# Os04g0640700, OSJNBb0079B02.3 protein, Oryza sativa

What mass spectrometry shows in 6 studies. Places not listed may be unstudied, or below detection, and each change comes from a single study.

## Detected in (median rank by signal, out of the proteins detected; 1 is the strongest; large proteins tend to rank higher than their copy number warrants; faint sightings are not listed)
- shoot (Oryza sativa with Rhizoctonia solani) | rank 190 of 4300 (1 study)
- shoot | rank 190 of 4300 (1 study)
- seedling | rank 300 of 4200 (1 study)
- leaf | rank 670 of 7700 (4 studies, 130 to 5900)
- seed | rank 2800 of 6000 (1 study)

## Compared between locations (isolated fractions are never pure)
- Oryza sativa | seed vs leaf | 3.8× lower (n=3)